# CHAD Chondroadherin, Equus caballus [A0A9L0TS53]

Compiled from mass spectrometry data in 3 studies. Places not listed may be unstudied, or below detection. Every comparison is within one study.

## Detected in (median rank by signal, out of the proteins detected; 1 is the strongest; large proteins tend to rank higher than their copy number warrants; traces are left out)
articular cartilage; no. 6 of 3000 (1 study)
deep digital flexor tendon; no. 200 of 3900 (1 study)
synovial fluid; no. 140 of 670 (1 study)
superficial digital flexor tendon; no. 500 of 4600 (1 study)
common digital extensor tendon; no. 1100 of 3800 (1 study)

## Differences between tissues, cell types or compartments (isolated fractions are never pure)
deep digital flexor tendon vs common digital extensor tendon, in Equus caballus: 6.8-fold higher (n=19)
superficial digital flexor tendon vs common digital extensor tendon, in Equus caballus: 2.1-fold higher (n=19)